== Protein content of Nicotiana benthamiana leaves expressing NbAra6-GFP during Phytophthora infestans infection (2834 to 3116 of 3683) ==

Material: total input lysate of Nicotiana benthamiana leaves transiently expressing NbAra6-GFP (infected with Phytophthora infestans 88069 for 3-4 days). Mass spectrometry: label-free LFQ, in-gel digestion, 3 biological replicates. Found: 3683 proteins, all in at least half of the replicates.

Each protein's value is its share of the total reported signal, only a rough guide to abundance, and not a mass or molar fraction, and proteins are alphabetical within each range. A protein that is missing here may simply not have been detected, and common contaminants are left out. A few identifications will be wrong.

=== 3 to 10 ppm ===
Id,Protein name
NbD000177.1,protein BRICK 1 (XP_019241480.1)
NbD001088.1,"protein DCL, chloroplastic (XP_019245119.1)"
NbD001586.1,"protein SCO1 homolog 1, mitochondrial-like isoform X1 (XP_016467062.1)"
NbD001875.1,uncharacterized protein LOC107789946 (XP_016467312.1)
NbD002019.1,endonuclease 1 (XP_019234897.1)
NbD002047.1,eukaryotic translation initiation factor 5B-like (XP_019231755.1)
NbD002115.1,peroxisomal nicotinamide adenine dinucleotide carrier-like (XP_016471290.1)
NbD002979.1,uncharacterized protein LOC107815657 (XP_016496759.1)
NbD003600.1,"ATP-dependent Clp protease proteolytic subunit-related protein 3, chloroplastic (XP_009782460.1)"
NbD003710.1,nicotinate phosphoribosyltransferase 2-like (XP_019243834.1)
NbD003736.1,"54S ribosomal protein L19, mitochondrial-like (XP_016478617.1)"
NbD003864.1,uncharacterized protein LOC107818158 (XP_016499584.1)
NbD004182.1,putative phagocytic receptor 1b (XP_009785097.1)
NbD004456.1,serine/threonine-protein kinase SRK2A (XP_016469069.1)
NbD004594.1,plasma membrane ATPase 2 (XP_016457714.1)
NbD004630.1,"ATP-dependent Clp protease adapter protein CLPS1, chloroplastic-like (XP_016512634.1)"
NbD004978.1,"NADH dehydrogenase [ubiquinone] iron-sulfur protein 1, mitochondrial-like (XP_016500126.1)"
NbD005408.1,putative G3BP-like protein (XP_019248247.1)
NbD005455.1,"gamma carbonic anhydrase 1, mitochondrial-like isoform X1 (XP_016505479.1)"
NbD005718.1,COP9 signalosome complex subunit 8-like (XP_016433074.1)
NbD005923.1,mitochondrial import inner membrane translocase subunit TIM22-2-like (XP_019263893.1)
NbD006045.1,serine carboxypeptidase-like 42 (XP_016495792.1)
NbD006363.1,NADP-dependent malic enzyme-like isoform X1 (XP_018630704.1)
NbD006608.1,"phosphoglucan phosphatase LSF2, chloroplastic (XP_019260280.1)"
NbD006638.1,uncharacterized protein LOC107829775 (XP_016512731.1)
NbD006704.1,aldehyde dehydrogenase family 2 member C4 (XP_016459751.1)
NbD006793.1,GTP-binding protein TypA/BipA homolog (XP_016485211.1)
NbD006852.1,uncharacterized protein LOC104219826 isoform X2 (XP_009768877.1)
NbD006892.1,uncharacterized protein LOC107819997 isoform X1 (XP_016501691.1)
NbD007260.1,"threonine synthase, chloroplastic-like (XP_016499965.1)"
NbD007460.1,probable glutathione S-transferase (XP_016486882.1)
NbD007595.1,uncharacterized protein LOC104090005 (XP_009593329.1)
NbD007678.1,"elongation factor Tu, mitochondrial (XP_016494694.1)"
NbD007734.1,coatomer subunit beta-1-like (XP_019263646.1)
NbD007770.1,"aspartate--tRNA ligase, chloroplastic/mitochondrial isoform X1 (XP_009627454.2)"
NbD007932.1,ATP-dependent zinc metalloprotease FtsH (XP_009798719.1)
NbD008153.1,protein DJ-1 homolog B-like (XP_016472563.1)
NbD008323.1,"Partial, mitochondrial import receptor subunit TOM9-2-like (XP_019261396.1)"
NbD008716.1,"Partial, D-xylose-proton symporter-like 2 isoform X1 (XP_009777280.1)"
NbD008760.1,5-nucleotidase domain-containing protein 4-like isoform X1 (XP_016488310.1)
NbD008990.1,aspartyl protease AED3-like (XP_019253164.1)
NbD009375.1,clade XVI lectin receptor kinase (AKV93701.1)
NbD009378.1,uncharacterized protein LOC107797441 (XP_016475823.1)
NbD009812.1,"magnesium-chelatase subunit ChlD, chloroplastic (XP_009629316.1)"
NbD010574.1,"malate dehydrogenase, glyoxysomal-like (XP_009790667.1)"
NbD010693.1,vacuolar cation/proton exchanger 3-like (XP_016514872.1)
NbD010968.1,"ruBisCO large subunit-binding protein subunit beta, chloroplastic-like (XP_016513343.1)"
NbD011033.1,ras-related protein RABA5c-like (XP_019238323.1)
NbD011172.1,berberine bridge enzyme-like 8 (XP_019227189.1)
NbD011510.1,replication protein A 32 kDa subunit A-like (XP_019236254.1)
NbD011546.1,"diaminopimelate epimerase, chloroplastic-like (XP_009774540.1)"
NbD011676.1,"uncharacterized protein At5g50100, mitochondrial-like isoform X1 (XP_016479708.1)"
NbD012133.1,vesicle-associated protein 4-2-like (XP_016434231.1)
NbD012527.1,calnexin homolog 1-like (XP_019234879.1)
NbD013026.1,thioredoxin reductase 2 (XP_009763795.1)
NbD013156.1,"sec-independent protein translocase protein TATA, chloroplastic-like (XP_016489889.1)"
NbD013224.1,dual specificity phosphatase Cdc25-like (XP_016481560.1)
NbD013232.1,probable prefoldin subunit 4 (XP_019229155.1)
NbD013858.1,"tryptophan--tRNA ligase, cytoplasmic (XP_019263679.1)"
NbD013871.1,"inner membrane protein PPF-1, chloroplastic-like (XP_016506331.1)"
NbD013873.1,osmotin-like protein (XP_019237711.1)
NbD013958.1,chitinase-like protein 4 (XP_009589588.1)
NbD014013.1,villin-4-like (XP_019224211.1)
NbD014456.1,"monofunctional riboflavin biosynthesis protein RIBA 3, chloroplastic-like (XP_016470454.1)"
NbD014477.1,"ubiquinone biosynthesis protein COQ9-B, mitochondrial (XP_019249194.1)"
NbD014611.1,transmembrane 9 superfamily member 11-like (XP_016448149.1)
NbD014669.1,succinyl-CoA ligase
NbD015067.1,"acetyl-coenzyme A carboxylase carboxyl transferase subunit alpha, chloroplastic-like (XP_019260208.1)"
NbD015071.1,"nifU-like protein 2, chloroplastic (XP_019247717.1)"
NbD015162.1,"fatty-acid-binding protein 3, chloroplastic (XP_019249623.1)"
NbD015322.1,"UDP-sulfoquinovose synthase, chloroplastic (XP_019252610.1)"
NbD015421.1,"Partial, 26S proteasome non-ATPase regulatory subunit 8 homolog A-like isoform X1 (XP_016436132.1)"
NbD015503.1,"Partial, NADH dehydrogenase subunit 5 (chloroplast) (YP_358734.1)"
NbD015837.1,importin-5-like (XP_009617273.1)
NbD015985.1,mitochondrial succinate-fumarate transporter 1-like (XP_016494545.1)
NbD016367.1,probable 6-phosphogluconolactonase 1 (XP_019228328.1)
NbD016376.1,CBS domain-containing protein CBSCBSPB5-like (XP_019243516.1)
NbD016553.1,"Partial, bifunctional aspartokinase/homoserine dehydrogenase, chloroplastic-like (XP_019266143.1)"
NbD017793.1,peptidyl-prolyl cis-trans isomerase CYP20-1-like (XP_019233970.1)
NbD018033.1,DEAD-box ATP-dependent RNA helicase 8-like (XP_019252209.1)
NbD018069.1,CCG-binding protein 1 (XP_009616760.1)
NbD018130.1,probable carboxylesterase 2 (XP_019244142.1)
NbD018901.1,uncharacterized protein LOC104221519 (XP_009770891.1)
NbD019069.1,protein EXORDIUM-like (XP_019241663.1)
NbD019269.1,xylulose kinase-like (XP_016434963.1)
NbD019343.1,protein CDI-like (XP_019229756.1)
NbD019371.1,"short-chain dehydrogenase TIC 32, chloroplastic-like (XP_019241102.1)"
NbD019535.1,"Partial, LOW QUALITY PROTEIN: uncharacterized protein LOC109225451 (XP_019245667.1)"
NbD019566.1,kirola-like (XP_019260577.1)
NbD019850.1,PI-PLC X-box domain-containing protein DDB_G0293730-like (XP_016515596.1)
NbD020428.1,heat shock factor-binding protein 1-like (XP_019257533.1)
NbD020659.1,anthocyanidin 3-O-glucosyltransferase 6-like (XP_009790790.1)
NbD020816.1,tobamovirus multiplication protein 2A-like (XP_016505216.1)
NbD020897.1,uncharacterized protein LOC109208739 isoform X2 (XP_019227437.1)
NbD021130.1,peptidyl-prolyl cis-trans isomerase Pin1-like (XP_016499064.1)
NbD021363.1,3-hydroxyisobutyryl-CoA hydrolase 1-like (XP_019262037.1)
NbD021441.1,phosphoethanolamine N-methyltransferase 1-like (XP_009782224.1)
NbD021628.1,"light-induced protein, chloroplastic (XP_016504394.1)"
NbD021672.1,"persulfide dioxygenase ETHE1 homolog, mitochondrial-like (XP_016514984.1)"
NbD021764.1,"cysteine desulfurase, mitochondrial-like (XP_016483308.1)"
NbD021804.1,"delta(3,5)-Delta(2,4)-dienoyl-CoA isomerase, mitochondrial isoform X1 (XP_009798586.1)"
NbD021840.1,"cystathionine beta-lyase, chloroplastic (XP_019261338.1)"
NbD021991.1,uncharacterized protein At4g28440-like (XP_019224068.1)
NbD022093.1,ribose-phosphate pyrophosphokinase 4-like (XP_016443917.1)
NbD022118.1,ferredoxin-2-like (XP_016446749.1)
NbD022171.1,"alpha-1,4-glucan-protein synthase"
NbD022448.1,protein SUPPRESSOR OF K( ) TRANSPORT GROWTH DEFECT 1 isoform X1 (XP_019240234.1)
NbD022789.1,uncharacterized protein LOC107819523 (XP_016501125.1)
NbD022837.1,basic 7S globulin-like (XP_019256863.1)
NbD022842.1,aldose 1-epimerase-like (XP_016465227.1)
NbD022933.1,uncharacterized protein LOC107777101 isoform X1 (XP_016452573.1)
NbD023125.1,reticulon-like protein B5 (XP_009766982.1)
NbD023135.1,uncharacterized protein LOC104249995 (XP_009804835.1)
NbD023244.1,eukaryotic translation initiation factor 5A-3 (XP_019233465.1)
NbD023626.1,"3-oxoacyl-[acyl-carrier-protein] synthase II, chloroplastic-like (XP_016438349.1)"
NbD023886.1,"ferrochelatase-2, chloroplastic-like (XP_016455879.1)"
NbD024136.1,probable inactive nicotinamidase At3g16190 isoform X1 (XP_016459443.1)
NbD024281.1,glutaredoxin-like (XP_016495096.1)
NbD024316.1,protein DMR6-LIKE OXYGENASE 2-like (XP_016504851.1)
NbD024401.1,formate--tetrahydrofolate ligase (XP_019227859.1)
NbD024830.1,casein kinase II subunit alpha-1 (XP_019248248.1)
NbD024914.1,protein transport protein SEC31 homolog B (XP_009602385.1)
NbD025551.1,"inorganic phosphate transporter 2-1, chloroplastic-like (XP_016467411.1)"
NbD025653.1,putative GDP-L-fucose synthase 2 (XP_019256103.1)
NbD026433.1,ubiquitin-conjugating enzyme E2 27 (XP_019247359.1)
NbD026439.1,selenium-binding protein 1-like (XP_009758993.1)
NbD026675.1,KH domain-containing protein At4g18375-like (XP_019250446.1)
NbD027297.1,phosphoenolpyruvate carboxylase-like (XP_016476841.1)
NbD027605.1,uncharacterized protein LOC109220791 (XP_019240805.1)
NbD028297.1,"translocase of chloroplast 120, chloroplastic-like (XP_019232172.1)"
NbD028688.1,glucosamine 6-phosphate N-acetyltransferase isoform X2 (XP_019225801.1)
NbD029001.1,probable inactive purple acid phosphatase 2 (XP_019226714.1)
NbD029573.1,uncharacterized protein LOC107793061 (XP_016470829.1)
NbD029697.1,"4-diphosphocytidyl-2-C-methyl-D-erythritol kinase, chloroplastic/chromoplastic (XP_019223998.1)"
NbD029792.1,"29 kDa ribonucleoprotein B, chloroplastic (XP_009781652.1)"
NbD029986.1,cell division cycle protein 48 homolog (XP_009787355.1)
NbD030608.1,Rab small GTPase (AKK23734.1)
NbD030680.1,fasciclin-like arabinogalactan protein 9 (XP_016513805.1)
NbD030776.1,nucleolar protein 56-like (XP_019265049.1)
NbD030896.1,heat shock protein 90-1 (ALD51960.1)
NbD030920.1,"bifunctional phosphatase IMPL2, chloroplastic (XP_009765041.1)"
NbD031156.1,bifunctional purple acid phosphatase 26-like (XP_016496277.1)
NbD031580.1,LIM domain-containing protein WLIM2b-like (XP_016470248.1)
NbD031704.1,MAR-binding filament-like protein 1-1 (XP_009804470.1)
NbD031771.1,"probable ATP synthase 24 kDa subunit, mitochondrial (XP_016487066.1)"
NbD032520.1,probable cinnamyl alcohol dehydrogenase 6 (XP_016477481.1)
NbD032656.1,fructokinase-like protein 1 (ADI87414.1)
NbD032935.1,ras-related protein Rab11A (XP_019247583.1)
NbD032974.1,mitochondrial import inner membrane translocase subunit Tim9 (XP_019229363.1)
NbD033026.1,"2-oxoglutarate dehydrogenase, mitochondrial-like (XP_016447023.1)"
NbD033067.1,"arogenate dehydratase/prephenate dehydratase 6, chloroplastic-like (XP_009771246.1)"
NbD033096.1,heat shock cognate 70 kDa protein 2 (XP_016483165.1)
NbD033417.1,serine/threonine-protein phosphatase 5 isoform X1 (XP_009766210.1)
NbD033816.1,uncharacterized protein LOC104214427 isoform X1 (XP_009762386.1)
NbD033820.1,uncharacterized protein LOC104217586 (XP_009766175.1)
NbD034290.1,uncharacterized protein LOC109234414 (XP_019255940.1)
NbD034320.1,transmembrane emp24 domain-containing protein p24delta3-like (XP_016504094.1)
NbD034502.1,"D-xylose-proton symporter-like 3, chloroplastic isoform X1 (XP_016450646.1)"
NbD034681.1,"single-stranded DNA-binding protein, mitochondrial (XP_019265968.1)"
NbD034837.1,asparagine synthetase [glutamine-hydrolyzing]-like (XP_016468109.1)
NbD034848.1,dolichyl-diphosphooligosaccharide--protein glycosyltransferase 48 kDa subunit-like (XP_019250183.1)
NbD034965.1,ESCRT-related protein CHMP1B-like (XP_016515449.1)
NbD035155.1,protein AE7-like (XP_016501033.1)
NbD035366.1,chloroplast processing peptidase-like isoform X1 (XP_016460364.1)
NbD036519.1,mitochondrial import inner membrane translocase subunit TIM17-2-like (XP_016474524.1)
NbD036774.1,transmembrane and coiled-coil domain-containing protein 1-like (XP_016501630.1)
NbD036783.1,uncharacterized protein LOC104113886 isoform X2 (XP_009622497.1)
NbD037365.1,trafficking protein particle complex subunit 1 (XP_019244995.1)
NbD038264.1,probable methyltransferase-like protein 15 (XP_009758843.1)
NbD039078.1,peptidyl-prolyl cis-trans isomerase NIMA-interacting 4 (XP_019232692.1)
NbD039361.1,uncharacterized protein LOC109244883 (XP_019267685.1)
NbD039647.1,"protein COFACTOR ASSEMBLY OF COMPLEX C SUBUNIT B CCB4, chloroplastic (XP_019227321.1)"
NbD039692.1,calcium-binding allergen Ole e 8-like (XP_016468045.1)
NbD039838.1,"prolycopene isomerase 1, chloroplastic-like (XP_016464347.1)"
NbD040218.1,"heme-binding-like protein At3g10130, chloroplastic (XP_016490154.1)"
NbD040443.1,"uncharacterized protein At2g34460, chloroplastic-like (XP_018630721.1)"
NbD040751.1,uncharacterized protein LOC109223488 (XP_019243362.1)
NbD040945.1,"alanine--glyoxylate aminotransferase 2 homolog 1, mitochondrial-like (XP_016510411.1)"
NbD041118.1,uncharacterized protein LOC104094238 (XP_009598409.1)
NbD041565.1,proteasome activator subunit 4 isoform X1 (XP_009762109.1)
NbD041597.1,"gamma carbonic anhydrase 1, mitochondrial-like (XP_016437218.1)"
NbD041853.1,uncharacterized protein LOC107777730 (XP_016453347.1)
NbD042045.1,secoisolariciresinol dehydrogenase-like (XP_016467262.1)
NbD042161.1,kirola-like (XP_016474659.1)
NbD042177.1,haloacid dehalogenase-like hydrolase domain-containing protein At2g33255 (XP_019253717.1)
NbD042984.1,"6-phosphofructo-2-kinase/fructose-2,6-bisphosphatase-like (XP_016463321.1)"
NbD043013.1,"54S ribosomal protein L24, mitochondrial (XP_019227065.1)"
NbD043412.1,lysine histidine transporter 1-like (XP_016467562.1)
NbD043577.1,SNF1-related protein kinase regulatory subunit gamma-1-like (XP_016435314.1)
NbD043581.1,ubiquitin-like modifier-activating enzyme 5 (XP_016495895.1)
NbD043904.1,"dihydrolipoyllysine-residue acetyltransferase component 2 of pyruvate dehydrogenase complex, mitochondrial-like isoform X1 (XP_009795179.1)"
NbD044720.1,cytochrome b5-like (XP_019226524.1)
NbD044754.1,"nicotinamide adenine dinucleotide transporter 1, chloroplastic-like (XP_016459831.1)"
NbD045121.1,uncharacterized protein At2g17340-like (XP_016458374.1)
NbD045178.1,probable acetyltransferase NSI (XP_016455489.1)
NbD045264.1,uncharacterized protein LOC109229657 (XP_019250726.1)
NbD045334.1,"Partial, beta-hexosaminidase 1-like (XP_016502020.1)"
NbD045394.1,"probable alpha,alpha-trehalose-phosphate synthase"
NbD045884.1,wall-associated receptor kinase-like 20 (XP_019260694.1)
NbD045900.1,matrix metalloprotease 1 (ADD21635.1)
NbD046627.1,"carbamoyl-phosphate synthase small chain, chloroplastic (XP_019230362.1)"
NbD046901.1,uncharacterized protein LOC109234566 (XP_019256142.1)
NbD047199.1,ras-related protein RABA5b-like (XP_016454437.1)
NbD047480.1,kirola-like (XP_016440471.1)
NbD047994.1,AP-4 complex subunit epsilon isoform X1 (XP_009781010.1)
NbD048052.1,alpha-galactosidase 1-like (XP_019265981.1)
NbD048129.1,V-type proton ATPase subunit F-like (XP_019267125.1)
NbD048298.1,cytochrome c (XP_019233401.1)
NbD048411.1,"pheophytinase, chloroplastic (XP_019257432.1)"
NbD048564.1,serpin-ZX (XP_009777179.1)
NbD048575.1,"prolycopene isomerase, chloroplastic (XP_009797222.1)"
NbD048597.1,vacuolar protein sorting-associated protein 32 homolog 2-like (XP_016508549.1)
NbD048705.1,"ferredoxin, root R-B2-like (XP_016469176.1)"
NbD048727.1,protein BUD31 homolog 2 (XP_019228210.1)
NbD048991.1,UPF0160 protein (XP_019242941.1)
NbD049163.1,"protein HHL1, chloroplastic (XP_019254439.1)"
NbD049307.1,uncharacterized protein LOC109244172 (XP_019266762.1)
NbD049499.1,probable inactive purple acid phosphatase 29 (XP_019258762.1)
NbD049531.1,"leucine--tRNA ligase, cytoplasmic-like (XP_019228115.1)"
NbD049638.1,FAM10 family protein At4g22670-like (XP_009782852.1)
NbD049959.1,"arogenate dehydratase/prephenate dehydratase 2, chloroplastic (XP_019229718.1)"
NbD050115.1,sulfite oxidase (XP_019225942.1)
NbD050359.1,sorting and assembly machinery component 50 homolog B-like (XP_019262795.1)
NbD050515.1,leukotriene A-4 hydrolase homolog isoform X1 (XP_016451617.1)
NbD050557.1,ABC transporter F family member 1-like (XP_016473465.1)
NbD050584.1,"arogenate dehydrogenase 2, chloroplastic-like (XP_016485201.1)"
NbD050773.1,"Partial, hypothetical protein NisyCp102 (chloroplast) (YP_358745.1)"
NbD050943.1,"protein LOW PSII ACCUMULATION 2, chloroplastic-like (XP_016492480.1)"
NbD051124.1,eukaryotic translation initiation factor 3 subunit F-like (XP_019257033.1)
NbD051858.1,ras-related protein Rab11B (XP_016492866.1)
NbD052593.1,ATP-dependent RNA helicase eIF4a (ANG84008.1)
NbD052626.1,proteasome subunit beta type-7-A (XP_009595224.1)
NbD052671.1,endoplasmin homolog (XP_016497895.1)
NbD052796.1,adenylate kinase 4-like isoform X1 (XP_019235071.1)
NbD053263.1,"protein EARLY-RESPONSIVE TO DEHYDRATION 7, chloroplastic-like (XP_009618139.1)"
NbE03053482.1,haloacid dehalogenase-like hydrolase domain-containing protein Sgpp (XP_019252535.1)
NbE03053702.1,proteasome subunit beta type-3-A-like isoform X1 (XP_019265515.1)
NbE03053760.1,transcription factor Pur-alpha 1-like isoform X1 (XP_016471844.1)
NbE03054550.1,uncharacterized protein LOC107779462 (XP_016455392.1)
NbE03055246.1,neutral ceramidase-like (XP_019245775.1)
NbE03055684.1,"Partial, uncharacterized protein LOC109221263 isoform X2 (XP_019241269.1)"
NbE03055872.1,pentatricopeptide repeat-containing protein At1g02150-like (XP_016481752.1)
NbE03057096.1,transmembrane protein 33 homolog (XP_009774612.1)
NbE03057185.1,"NAD(P)H-quinone oxidoreductase subunit U, chloroplastic-like (XP_016457106.1)"
NbE03057448.1,uncharacterized protein LOC104092813 (XP_009596782.1)
NbE03057455.1,protein PEROXIN-4 isoform X1 (XP_019254788.1)
NbE03057499.1,nodal modulator 3 (XP_016491513.1)
NbE03057670.1,protein disulfide-isomerase-like (XP_019231449.1)
NbE03057851.1,probable aquaporin PIP2-5 (XP_019235010.1)
NbE03058205.1,subtilisin-like protease SBT1.7 (XP_019260166.1)
NbE03058574.1,uncharacterized protein LOC109214816 isoform X2 (XP_019234322.1)
NbE03058593.1,mitochondrial amidoxime reducing component 2-like isoform X1 (XP_009761654.1)
NbE03058863.1,26S proteasome non-ATPase regulatory subunit 13 homolog B-like (XP_016504989.1)
NbE03059042.1,uncharacterized protein At5g39570-like (XP_016504661.1)
NbE03059499.1,ubiquitin-activating enzyme E1 1-like (XP_009804780.1)
NbE03059973.1,aldehyde dehydrogenase family 7 member B4-like (XP_016475284.1)
NbE03060328.1,luminal-binding protein 4 (XP_019228921.1)
NbE03060955.1,"glyceraldehyde-3-phosphate dehydrogenase GAPCP2, chloroplastic-like (XP_019260465.1)"
NbE03061999.1,lysM domain receptor-like kinase 4 (XP_019224379.1)
NbE05062876.1,uncharacterized protein OsI_027940-like isoform X2 (XP_016461899.1)
NbE05063542.1,"serine--tRNA ligase, chloroplastic/mitochondrial isoform X1 (XP_019264413.1)"
NbE05063932.1,probable LRR receptor-like serine/threonine-protein kinase At1g53430 (XP_009772943.1)
NbE05064121.1,clustered mitochondria protein isoform X1 (XP_009763155.1)
NbE05064224.1,uncharacterized protein LOC109213871 (XP_019233258.1)
NbE05064444.1,clustered mitochondria protein isoform X1 (XP_009791408.1)
NbE05065857.1,uncharacterized protein LOC107781433 (XP_016457619.1)
NbE05065930.1,methionyl-tRNA formyltransferase-like isoform X1 (XP_016514405.1)
NbE05066302.1,uncharacterized protein LOC107809875 isoform X1 (XP_016490056.1)
NbE05066785.1,myosin-11-like (XP_016479319.1)
NbE05066863.1,peroxisomal membrane protein PEX14-like (XP_019239708.1)
NbE05067384.1,protein argonaute 1-like isoform X1 (XP_009793486.1)
NbE05068078.1,"NAD(P)H-quinone oxidoreductase subunit S, chloroplastic-like (XP_016515802.1)"
NbE05068255.1,"L-galactono-1,4-lactone dehydrogenase, mitochondrial (XP_019254343.1)"
NbE05068488.1,transmembrane protein 53 (XP_019264753.1)
NbE05068856.1,"Partial, RNA polymerase beta subunit (plastid) (NP_054486.2)"
NbE44069535.1,actin-104-like (XP_016514555.1)
NbE44069574.1,proton pump-interactor 1-like (XP_016484228.1)
NbE44071045.1,"calcium-transporting ATPase 10, plasma membrane-type (XP_009757251.1)"
NbE44071279.1,uncharacterized protein LOC107776877 (XP_016452308.1)
NbE44072942.1,heat shock 70 kDa protein 15-like isoform X1 (XP_018629047.1)
NbE44073657.1,ribosomal protein L25 (ABP88855.1)
NbE44073790.1,uncharacterized protein LOC109225230 (XP_019245372.1)
NbE44073977.1,molybdate transporter 2-like (XP_016452591.1)